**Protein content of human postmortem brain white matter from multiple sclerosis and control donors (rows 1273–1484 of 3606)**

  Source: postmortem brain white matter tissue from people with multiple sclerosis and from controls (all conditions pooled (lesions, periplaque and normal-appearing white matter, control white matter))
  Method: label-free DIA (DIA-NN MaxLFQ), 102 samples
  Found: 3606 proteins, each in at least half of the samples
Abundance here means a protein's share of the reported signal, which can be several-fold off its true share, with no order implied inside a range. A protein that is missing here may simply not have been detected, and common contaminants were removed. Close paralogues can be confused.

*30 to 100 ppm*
AAK1 (AP2-associated protein kinase 1); ABCD3 (ATP-binding cassette sub-family D member 3); ACAA1 (3-ketoacyl-CoA thiolase, peroxisomal); ADAM10 (Disintegrin and metalloproteinase domain-containing protein 10); ADIRF (Adipogenesis regulatory factor); ADISSP (Adipose-secreted signaling protein); ADO (2-aminoethanethiol dioxygenase); AGL (Glycogen debranching enzyme); AIFM1 (Apoptosis-inducing factor 1, mitochondrial); AIMP1 (Aminoacyl tRNA synthase complex-interacting multifunctional protein 1); AK5 (Adenylate kinase isoenzyme 5); ANP32A (Acidic leucine-rich nuclear phosphoprotein 32 family member A).
ANP32B (Acidic leucine-rich nuclear phosphoprotein 32 family member B); AP3D1 (AP-3 complex subunit delta-1); APEX1 (DNA repair nuclease/redox regulator APEX1); APOO (MICOS complex subunit MIC26); ARF6 (ADP-ribosylation factor 6); ARHGAP1 (Rho GTPase-activating protein 1); ARHGDIB (Rho GDP-dissociation inhibitor 2); ATAD3A (ATPase family AAA domain-containing protein 3A); ATP2B2 (Plasma membrane calcium-transporting ATPase 2); BAG6 (Large proline-rich protein BAG6); BANF1 (Barrier-to-autointegration factor); BDH1 (D-beta-hydroxybutyrate dehydrogenase, mitochondrial).
BROX (BRO1 domain-containing protein BROX); CACNA2D1 (Voltage-dependent calcium channel subunit alpha-2/delta-1); CACYBP (Calcyclin-binding protein); CARS1 (Cysteine--tRNA ligase, cytoplasmic); CASK (Peripheral plasma membrane protein CASK); CBX1 (Chromobox protein homolog 1); CCDC22 (Coiled-coil domain-containing protein 22); CHMP3 (Charged multivesicular body protein 3); CIB1 (Calcium and integrin-binding protein 1); CNDP1 (Beta-Ala-His dipeptidase); CNPY2 (Protein canopy homolog 2); COL4A2 (Collagen alpha-2(IV) chain).
COL6A1 (Collagen alpha-1(VI) chain); COPA (Coatomer subunit alpha); CPLX1 (Complexin-1); CPVL (Probable serine carboxypeptidase CPVL); CRAT (Carnitine O-acetyltransferase); CSNK2B (Casein kinase II subunit beta); CTSC (Dipeptidyl peptidase 1); CTTN (Src substrate cortactin); CYBRD1 (Plasma membrane ascorbate-dependent reductase CYBRD1); DCLK2 (Serine/threonine-protein kinase DCLK2); DDOST (Dolichyl-diphosphooligosaccharide--protein glycosyltransferase 48 kDa subunit); DDX3X (ATP-dependent RNA helicase DDX3X).
DGLUCY (D-glutamate cyclase, mitochondrial); DNAJC6 (Auxilin); DNM2 (Dynamin-2); DNPEP (Aspartyl aminopeptidase); DST (Dystonin); DTD1 (D-aminoacyl-tRNA deacylase 1); DTX3 (Probable E3 ubiquitin-protein ligase DTX3); DYNC1I1 (Cytoplasmic dynein 1 intermediate chain 1); DYNC1I2 (Cytoplasmic dynein 1 intermediate chain 2); EIF2S1 (Eukaryotic translation initiation factor 2 subunit 1); EIF3F (Eukaryotic translation initiation factor 3 subunit F); EIF4A1 (Eukaryotic initiation factor 4A-I).
EIF4A3 (Eukaryotic initiation factor 4A-III); ELAVL1 (ELAV-like protein 1); ETF1 (Eukaryotic peptide chain release factor subunit 1); ETHE1 (Persulfide dioxygenase ETHE1, mitochondrial); FAH (Fumarylacetoacetase); FARSA (Phenylalanine--tRNA ligase alpha subunit); FSD1 (Fibronectin type III and SPRY domain-containing protein 1); FTH1 (Ferritin heavy chain); GAMT (Guanidinoacetate N-methyltransferase); GCDH (Glutaryl-CoA dehydrogenase, mitochondrial); GMPPB (Mannose-1-phosphate guanylyltransferase catalytic subunit beta); GMPR (GMP reductase 1).
GNAI3 (Guanine nucleotide-binding protein G(i) subunit alpha-3); GNL1 (Guanine nucleotide-binding protein-like 1); GPS1 (COP9 signalosome complex subunit 1); GYS1 (Glycogen [starch] synthase, muscle); HEBP2 (Heme-binding protein 2); HIBCH (3-hydroxyisobutyryl-CoA hydrolase, mitochondrial); HLA-A (HLA class I histocompatibility antigen, A alpha chain); HMOX2 (Heme oxygenase 2); HNRNPA1 (Heterogeneous nuclear ribonucleoprotein A1); HNRNPA3 (Heterogeneous nuclear ribonucleoprotein A3); HNRNPH2 (Heterogeneous nuclear ribonucleoprotein H2); HNRNPH3 (Heterogeneous nuclear ribonucleoprotein H3).
HPCA (Neuron-specific calcium-binding protein hippocalcin); IGHG3 (Immunoglobulin heavy constant gamma 3); IGHM (Immunoglobulin heavy constant mu); IGKV3-20 (Immunoglobulin kappa variable 3-20); ILF3 (Interleukin enhancer-binding factor 3); IVD (Isovaleryl-CoA dehydrogenase, mitochondrial); JAM2 (Junctional adhesion molecule B); KCNAB2 (Voltage-gated potassium channel subunit beta-2); KIF5B (Kinesin-1 heavy chain); LAMB2 (Laminin subunit beta-2); LETM1 (Mitochondrial proton/calcium exchanger protein); LGI3 (Leucine-rich repeat LGI family member 3).
LIMS1 (LIM and senescent cell antigen-like-containing domain protein 1); LMAN1 (Protein ERGIC-53); LONP1 (Lon protease homolog, mitochondrial); LRPPRC (Leucine-rich PPR motif-containing protein, mitochondrial); LY6H (Lymphocyte antigen 6H); LYPLA1 (Acyl-protein thioesterase 1); MAPK8IP3 (C-Jun-amino-terminal kinase-interacting protein 3); MARCKSL1 (MARCKS-related protein); MARS1 (Methionine--tRNA ligase, cytoplasmic); MATR3 (Matrin-3); MCAM (Cell surface glycoprotein MUC18); ME1 (NADP-dependent malic enzyme).
ME3 (NADP-dependent malic enzyme, mitochondrial); MMUT (Methylmalonyl-CoA mutase, mitochondrial); MOXD1 (DBH-like monooxygenase protein 1); MRAS (Ras-related protein M-Ras); MTSS2 (Protein MTSS 2); MYO18A (Unconventional myosin-XVIIIa); MYO1E (Unconventional myosin-Ie); NCEH1 (Neutral cholesterol ester hydrolase 1); NDUFA2 (NADH dehydrogenase [ubiquinone] 1 alpha subcomplex subunit 2); NDUFB5 (NADH dehydrogenase [ubiquinone] 1 beta subcomplex subunit 5, mitochondrial); NDUFS2 (NADH dehydrogenase [ubiquinone] iron-sulfur protein 2, mitochondrial); NSFL1C (NSFL1 cofactor p47).
NT5DC1 (5'-nucleotidase domain-containing protein 1); OGDHL (2-oxoglutarate dehydrogenase-like, mitochondrial); OPALIN (Opalin); OSTF1 (Osteoclast-stimulating factor 1); PAXX (Protein PAXX); PCCA (Propionyl-CoA carboxylase alpha chain, mitochondrial); PCCB (Propionyl-CoA carboxylase beta chain, mitochondrial); PCP4 (Calmodulin regulator protein PCP4); PCYOX1 (Prenylcysteine oxidase 1); PDIA4 (Protein disulfide-isomerase A4); PGM2 (Phosphopentomutase); PLCD3 (1-phosphatidylinositol 4,5-bisphosphate phosphodiesterase delta-3).
PLCL1 (Inactive phospholipase C-like protein 1); PLD3 (5'-3' exonuclease PLD3); PLXNB1 (Plexin-B1); PMVK (Phosphomevalonate kinase); PPP2CA (Serine/threonine-protein phosphatase 2A catalytic subunit alpha isoform); PPP2R5D (Serine/threonine-protein phosphatase 2A 56 kDa regulatory subunit delta isoform); PPP3CB (Serine/threonine-protein phosphatase 2B catalytic subunit beta isoform); PRKACA (cAMP-dependent protein kinase catalytic subunit alpha); PRKACB (cAMP-dependent protein kinase catalytic subunit beta); PRKAR2A (cAMP-dependent protein kinase type II-alpha regulatory subunit); PRPF19 (Pre-mRNA-processing factor 19); PRRT2 (Proline-rich transmembrane protein 2).
PSMB4 (Proteasome subunit beta type-4); PSMD1 (26S proteasome non-ATPase regulatory subunit 1); PSMD9 (26S proteasome non-ATPase regulatory subunit 9); RAB21 (Ras-related protein Rab-21); RAB4A (Ras-related protein Rab-4A); RAB4B (Ras-related protein Rab-4B); RAB8B (Ras-related protein Rab-8B); RABGAP1 (Rab GTPase-activating protein 1); RACK1 (Small ribosomal subunit protein RACK1); RALB (Ras-related protein Ral-B); RBBP4 (Histone-binding protein RBBP4); RDH11 (Retinol dehydrogenase 11).
RPL10A (Large ribosomal subunit protein uL1); RPL23 (Large ribosomal subunit protein uL14); RPL29 (Large ribosomal subunit protein eL29); RPL3 (Large ribosomal subunit protein uL3); RPL31 (Large ribosomal subunit protein eL31); RPL9 (Large ribosomal subunit protein uL6); RPS21 (Small ribosomal subunit protein eS21); RPS26 (Small ribosomal subunit protein eS26); RPS27 (Small ribosomal subunit protein eS27); RPS4X (Small ribosomal subunit protein eS4, X isoform); SBF1 (Myotubularin-related protein 5); SEC31A (Protein transport protein Sec31A).
SEC62 (Translocation protein SEC62); SERPINB7 (Serpin B7); SFPQ (Splicing factor, proline- and glutamine-rich); SH3GL1 (Endophilin-A2); SLC12A2 (Solute carrier family 12 member 2); SLC25A1 (Tricarboxylate transport protein, mitochondrial); SLC2A1 (Solute carrier family 2, facilitated glucose transporter member 1); SLC2A3 (Solute carrier family 2, facilitated glucose transporter member 3); SLC4A4 (Electrogenic sodium bicarbonate cotransporter 1); SLC7A5 (Large neutral amino acids transporter small subunit 1); SMS (Spermine synthase); SNTB1 (Beta-1-syntrophin).
SNX12 (Sorting nexin-12); SNX18 (Sorting nexin-18); SORL1 (Sortilin-related receptor); SPP1 (Osteopontin); SRR (Serine racemase); SSB (Lupus La protein); STUB1 (E3 ubiquitin-protein ligase CHIP); SUCLG2 (Succinate--CoA ligase [GDP-forming] subunit beta, mitochondrial); SYT1 (Synaptotagmin-1); TARS1 (Threonine--tRNA ligase 1, cytoplasmic); TAX1BP3 (Tax1-binding protein 3); TECR (Very-long-chain enoyl-CoA reductase).
TINAGL1 (Tubulointerstitial nephritis antigen-like); TMEM205 (Transmembrane protein 205); TMPO (Lamina-associated polypeptide 2, isoforms beta/gamma); TNPO1 (Transportin-1); TPM2 (Tropomyosin beta chain); TRAPPC3 (Trafficking protein particle complex subunit 3); TRIM3 (Tripartite motif-containing protein 3); TSC22D1 (TSC22 domain family protein 1); TTR (Transthyretin); UBE2I (SUMO-conjugating enzyme UBC9); UBE2K (Ubiquitin-conjugating enzyme E2 K); UBXN1 (UBX domain-containing protein 1).
UCHL5 (Ubiquitin carboxyl-terminal hydrolase isozyme L5); UFC1 (Ubiquitin-fold modifier-conjugating enzyme 1); UGGT1 (UDP-glucose:glycoprotein glucosyltransferase 1); UQCR10 (Cytochrome b-c1 complex subunit 9); UQCRQ (Cytochrome b-c1 complex subunit 8); VPS29 (Vacuolar protein sorting-associated protein 29); WDR48 (WD repeat-containing protein 48); YKT6 (Synaptobrevin homolog YKT6).